## Mus musculus AP-3 complex subunit delta-1 (Ap3d1) (entries 1 to 211 of 422)

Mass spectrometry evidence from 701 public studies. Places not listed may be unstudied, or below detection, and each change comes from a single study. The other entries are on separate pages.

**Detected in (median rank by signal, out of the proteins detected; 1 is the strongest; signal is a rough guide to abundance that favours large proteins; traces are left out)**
* γδT17 cells [rank 240 of 6100 (1 study)]
* B16 cells [rank 290 of 5600 (1 study)]
* prefrontal cortex [rank 340 of 5600 (4 studies, 180 to 520)]
* B16-F10 cells [rank 420 of 7400 (1 study)]
* cortical astrocytes [rank 430 of 6500 (1 study)]
* ML-1 cells [rank 470 of 7000 (1 study)]
* embryo head [rank 490 of 7400 (1 study)]
* N9 microglia [rank 480 of 6300 (1 study)]
* mixed forebrain culture [rank 360 of 3300 (1 study)]
* cortical neurons (Mus musculus with West Nile virus) [rank 430 of 4800 (1 study)]
* preosteoclasts [rank 500 of 5600 (1 study)]
* cultured hippocampal neurons [rank 470 of 4400 (1 study)]
* hippocampal neurons [rank 620 of 7300 (2 studies, 560 to 680)]
* medial prefrontal cortex [rank 360 of 2400 (1 study)]
* ventral tegmental area [rank 490 of 3200 (1 study)]
* cerebral cortex [rank 590 of 4400 (16 studies, middle half 500 to 860)]
* NSC-34 cells [rank 700 of 6300 (1 study)]
* thalamus [rank 640 of 5200 (2 studies, 270 to 1000)]
* neural retina [rank 710 of 6200 (2 studies, 500 to 920)]
* mini-oocytes [rank 720 of 6000 (1 study)]
* brain [rank 630 of 4400 (47 studies, middle half 400 to 1000)]
* liver sinusoidal endothelial cells [rank 800 of 6500 (1 study)]
* MH22a cells [rank 800 of 6300 (1 study)]
* primary neurons [rank 980 of 9200 (1 study)]
* alveolar macrophages [rank 660 of 4000 (1 study)]
* glomeruli [rank 1100 of 9700 (1 study)]
* frontal cortex [rank 810 of 5400 (2 studies, 720 to 910)]
* cortical neurons [rank 770 of 4900 (9 studies, middle half 470 to 1400)]
* hippocampus [rank 720 of 4100 (46 studies, middle half 450 to 1000)]
* striatum [rank 780 of 4900 (10 studies, middle half 540 to 960)]
* lung fibroblasts [rank 940 of 7100 (1 study)]
* reticulocytes [rank 520 of 2000 (1 study)]
* circle of Willis [rank 730 of 4000 (1 study)]
* forebrain [rank 810 of 4700 (2 studies, 540 to 1100)]
* liver endothelial cells [rank 760 of 4100 (1 study)]
* cortico-hippocampal neurons [rank 730 of 3800 (1 study)]
* corpus callosum [rank 860 of 5100 (2 studies, 480 to 1200)]
* peritoneal exudate cells [rank 860 of 4700 (1 study)]
* pericytes [rank 880 of 5000 (1 study)]
* cultured microglia [rank 1100 of 7000 (1 study)]
* LLC cells [rank 940 of 5500 (1 study)]
* pancreas [rank 1100 of 7000 (3 studies, 160 to 1700)]
* nucleus pulposus [rank 830 of 4300 (1 study)]
* MutuDC cells [rank 1000 of 6400 (1 study)]
* retina [rank 740 of 3100 (15 studies, middle half 480 to 1000)]
* dorsal root ganglion [rank 1200 of 7900 (3 studies, 520 to 1400)]
* liver-recruited macrophages [rank 940 of 4600 (1 study)]
* midbrain [rank 990 of 5100 (1 study)]
* osteoclasts [rank 820 of 3400 (1 study)]
* hippocampal slice culture [rank 590 of 1800 (1 study)]
* lung tumor [rank 990 of 5000 (2 studies, 990 to 1000)]
* blood myeloid cells [rank 1100 of 6000 (1 study)]
* gastric epithelial cells [rank 930 of 4400 (1 study)]
* spinal cord [rank 810 of 3300 (5 studies, 710 to 1800)]
* pancreatic islets [rank 1100 of 5700 (6 studies, 580 to 1600)]
* macrophages [rank 1100 of 5500 (2 studies, 1000 to 1100)]
* 3T3-L1 adipocytes [rank 790 of 3000 (1 study)]
* hypothalamus [rank 910 of 3900 (9 studies, middle half 680 to 1200)]
* E0771 cells [rank 1100 of 6000 (1 study)]
* Th17 cells [rank 1100 of 6000 (1 study)]
* bone marrow-derived macrophages [rank 960 of 4300 (12 studies, middle half 680 to 1100)]
* peritoneal mast cells [rank 1000 of 4700 (1 study)]
* spermatocytes [rank 1200 of 7000 (1 study)]
* spinal cord neural stem cells [rank 1100 of 5400 (1 study)]
* dentate gyrus [rank 910 of 3800 (2 studies, 520 to 1300)]
* spinal cord stem cell cultures [rank 1000 of 4900 (1 study)]
* bone marrow neutrophils [rank 960 of 4000 (3 studies, 710 to 2400)]
* iKras PDAC cells [rank 1100 of 5100 (1 study)]
* fibroblasts [rank 1200 of 6400 (2 studies, 700 to 1700)]
* cortex [rank 880 of 3400 (4 studies, 300 to 1600)]
* B cells [rank 1300 of 6800 (2 studies, 1000 to 1500)]
* somites [rank 1300 of 7500 (1 study)]
* KPK cells [rank 930 of 3700 (1 study)]
* spleen B cells [rank 1200 of 5900 (2 studies, 1100 to 1300)]
* activated B cells [rank 1400 of 7800 (2 studies, 1100 to 1600)]
* lung adenocarcinoma cells [rank 1200 of 5500 (1 study)]
* blood progenitor cells [rank 1400 of 8300 (1 study)]
* olfactory bulb [rank 950 of 3600 (3 studies, 670 to 1400)]
* posterior presomitic mesoderm [rank 1300 of 7400 (1 study)]
* anterior presomitic mesoderm [rank 1400 of 7500 (1 study)]
* Hoxb8-derived neutrophils [rank 980 of 3900 (1 study)]
* submandibular gland [rank 980 of 3900 (1 study)]
* lymph node T cells [rank 1300 of 7000 (1 study)]
* skin fibroblasts [rank 1200 of 5400 (1 study)]
* lacrimal gland [rank 610 of 1500 (1 study)]
* Hoxb8-derived macrophages [rank 1200 of 5100 (2 studies, 1100 to 1300)]
* nucleus accumbens [rank 710 of 1900 (3 studies, 490 to 1000)]
* brainstem [rank 1200 of 5000 (2 studies, 930 to 1400)]
* podocytes [rank 1200 of 5500 (2 studies, 1100 to 1400)]
* MIN6 cells [rank 1300 of 5600 (2 studies, 650 to 1900)]
* motor cortex [rank 770 of 2100 (1 study)]
* embryonic cerebral cortex [rank 1400 of 6200 (2 studies, 1100 to 1600)]
* alveolar type 2 cells [rank 1100 of 3700 (1 study)]
* IMG microglial cells [rank 1500 of 7700 (2 studies)]
* spinal cord macrophages [rank 1600 of 8400 (1 study)]
* peritoneal macrophages [rank 1400 of 6800 (1 study)]
* mast cells [rank 1400 of 6600 (1 study)]
* synovial fluid cells [rank 1000 of 3100 (1 study)]
* kidney glomerulus [rank 1700 of 8800 (1 study)]
* calvarial osteoblasts [rank 1300 of 4800 (1 study)]
* testis [rank 1300 of 5500 (8 studies, middle half 1100 to 1500)]
* ileum [rank 1400 of 6100 (1 study)]
* AML cells [rank 1400 of 5600 (1 study)]
* proximal colon [rank 1400 of 5900 (1 study)]
* cortical thymic epithelial cells [rank 1000 of 2900 (1 study)]
* NIH-3T3 cells [rank 1300 of 4900 (7 studies, 870 to 1900)]
* glomerular endothelial cells [rank 1200 of 4000 (1 study)]
* distal colon [rank 1400 of 6000 (1 study)]
* C2C12 cells [rank 1500 of 6100 (2 studies, 1300 to 1700)]
* tenocytes [rank 1500 of 6200 (1 study)]
* KP-1 cells [rank 1200 of 3600 (1 study)]
* Purkinje cells [rank 980 of 2600 (1 study)]
* sublingual gland [rank 1200 of 3900 (1 study)]
* hippocampal CA pyramidal cell layer [rank 1200 of 3800 (1 study)]
* mesangial cells [rank 1100 of 3500 (1 study)]
* reprogrammed hepatocytes [rank 1200 of 3800 (1 study)]
* cancer-associated fibroblasts [rank 1400 of 5500 (1 study)]
* lineage-negative bone marrow cells [rank 1200 of 4000 (1 study)]
* cerebellum [rank 1200 of 3600 (11 studies, middle half 740 to 1400)]
* diaphragm [rank 1500 of 6100 (1 study)]
* bone marrow inflammatory monocytes [rank 1600 of 6700 (1 study)]
* dorsal root ganglion macrophages [rank 860 of 1900 (1 study)]
* head [rank 1500 of 5800 (1 study)]
* bone marrow-derived dendritic cells [rank 1100 of 2900 (2 studies, 680 to 1500)]
* lung neutrophils [rank 1300 of 4000 (2 studies, 1000 to 1500)]
* colon epithelium (Mus musculus with Citrobacter rodentium) [rank 1600 of 6300 (1 study)]
* visceral adipose tissue [rank 1900 of 8700 (1 study)]
* full-grown oocytes [rank 1200 of 3200 (2 studies, 990 to 1300)]
* microglia [rank 1500 of 5600 (10 studies, middle half 1300 to 2800)]
* thoracic aorta [rank 1800 of 7900 (1 study)]
* BV-2 cells [rank 1600 of 6100 (4 studies, 1100 to 2300)]
* forebrain excitatory neurons [rank 1400 of 4700 (1 study)]
* colon epithelial cells [rank 1400 of 4700 (5 studies, 540 to 1700)]
* gastruloids [rank 1500 of 5000 (1 study)]
* Th2 cells [rank 1800 of 7200 (2 studies, 1200 to 2300)]
* cytotoxic T cells [rank 1700 of 6600 (5 studies, 1500 to 2000)]
* neocortex [rank 1600 of 5100 (1 study)]
* subcutaneous adipose tissue [rank 2000 of 8700 (1 study)]
* inhibitory forebrain neurons [rank 1300 of 3800 (1 study)]
* bone marrow-derived macrophages (Mus musculus with Mycobacterium avium) [rank 1000 of 2100 (1 study)]
* pluripotent stem cells [rank 1800 of 7000 (1 study)]
* embryonic fibroblasts [rank 1600 of 5000 (25 studies, middle half 1200 to 2000)]
* T cells [rank 1700 of 6100 (3 studies, 1600 to 2400)]
* Paneth cells (Mus musculus with Salmonella enterica) [rank 1500 of 4600 (1 study)]
* cortical cultures (Mus musculus with Human alphaherpesvirus 1) [rank 1400 of 4100 (1 study)]
* gonadal white adipocytes [rank 1900 of 7600 (1 study)]
* kidney [rank 1600 of 5200 (23 studies, middle half 1000 to 2100)]
* Paneth cells [rank 1500 of 4600 (1 study)]
* LM3 cells [rank 1700 of 5800 (1 study)]
* cardiomyocytes [rank 1700 of 5800 (2 studies, 1400 to 2000)]
* lung [rank 1700 of 5700 (18 studies, middle half 1100 to 2200)]
* induced regulatory T cells [rank 1400 of 3800 (1 study)]
* dentate gyrus granule cell layer [rank 1400 of 3700 (1 study)]
* lens [rank 1300 of 3100 (2 studies, 770 to 1800)]
* Hoxb8 progenitor cells [rank 1600 of 4800 (1 study)]
* immortalized bone marrow-derived macrophages [rank 1500 of 4400 (5 studies, 970 to 3100)]
* round spermatids [rank 1800 of 6100 (2 studies, 1600 to 2000)]
* hepatocytes [rank 1600 of 4900 (4 studies, 660 to 3600)]
* MPC3 cells [rank 1200 of 2500 (1 study)]
* Ba/F3 cells [rank 1700 of 5300 (2 studies, 1600 to 1800)]
* cardiac endothelial cells [rank 1100 of 2100 (1 study)]
* bEnd.3 cells [rank 1700 of 5300 (2 studies, 900 to 2500)]
* forepaw [rank 1400 of 3500 (1 study)]
* spleen [rank 1900 of 6300 (12 studies, middle half 1400 to 2300)]
* CLU177 cells [rank 1500 of 4100 (1 study)]
* skin [rank 1800 of 5500 (2 studies, 1100 to 2400)]
* epididymal white adipose tissue [rank 1800 of 5500 (4 studies, 1300 to 1900)]
* embryo [rank 1800 of 5400 (2 studies, 1300 to 2200)]
* ovary [rank 2000 of 6900 (2 studies, 860 to 3200)]
* suprachiasmatic nucleus [rank 940 of 1500 (1 study)]
* heart left ventricle [rank 1700 of 5000 (3 studies, 1700 to 2700)]
* CD4+ T cells [rank 2100 of 7100 (7 studies, 1200 to 3300)]
* RAW264.7 cells [rank 1700 of 5100 (4 studies, 540 to 2600)]
* NCU10K cells [rank 1500 of 3600 (1 study)]
* Neuro-2a cells [rank 2100 of 6900 (3 studies, 1400 to 2100)]
* pancreatic cancer cells [rank 2100 of 7100 (1 study)]
* blood basophils [rank 1500 of 3700 (1 study)]
* thymus [rank 2200 of 7800 (3 studies, 1800 to 2700)]
* bone marrow monocytes [rank 1600 of 4100 (1 study)]
* cortical cultures [rank 1700 of 4200 (1 study)]
* Pfa1 embryonic fibroblasts [rank 1400 of 2800 (1 study)]
* sciatic nerve [rank 2100 of 6400 (5 studies, 1400 to 2900)]
* cortical projection neurons [rank 980 of 1400 (1 study)]
* colon [rank 1600 of 3900 (9 studies, middle half 1600 to 1800)]
* liver [rank 1900 of 5200 (71 studies, middle half 1400 to 2400)]
* brain endothelial cells [rank 1800 of 4900 (4 studies, 1500 to 2600)]
* back skin [rank 1600 of 3600 (1 study)]
* splenic red pulp macrophages [rank 2100 of 6400 (1 study)]
* C2C12 myotubes [rank 1600 of 3700 (4 studies, 1000 to 2500)]
* natural killer cells [rank 1800 of 4600 (2 studies, 1300 to 2300)]
* granulosa cells [rank 1500 of 3200 (1 study)]
* lens fiber cells [rank 1300 of 2300 (1 study)]
* activated splenocytes [rank 1900 of 5000 (1 study)]
* caudate putamen [rank 1000 of 1500 (1 study)]
* fetal liver HSPCs [rank 1600 of 3800 (1 study)]
* activated CD4+ T cells [rank 1800 of 4600 (2 studies, 1500 to 2100)]
* embryonic stem cells [rank 1900 of 5100 (22 studies, middle half 1400 to 2200)]
* CD8+ T cells [rank 2200 of 6600 (13 studies, middle half 2000 to 2600)]
* cecum [rank 1800 of 4200 (1 study)]
* stomach [rank 2400 of 7700 (3 studies, 2300 to 3100)]
* TtT/GF cells [rank 1200 of 2000 (1 study)]
* tail tendon [rank 1300 of 2300 (1 study)]
* bone marrow pro/pre-B cells [rank 1800 of 4200 (1 study)]
* subcutaneous white adipose tissue [rank 2200 of 6100 (3 studies, 1500 to 2900)]
* naive CD4+ T cells [rank 1700 of 3800 (3 studies, 1100 to 2100)]
* paw skin [rank 2400 of 6900 (2 studies, 2300 to 2400)]
* adipose tissue [rank 2300 of 6500 (1 study)]
* mIMCD-3 cells [rank 1900 of 4700 (1 study)]
* neural progenitor cells [rank 1900 of 4600 (2 studies, 1100 to 2800)]
* Hepa 1-6 cells [rank 2500 of 7800 (1 study)]
* jejunum [rank 2100 of 5400 (3 studies, 1600 to 2800)]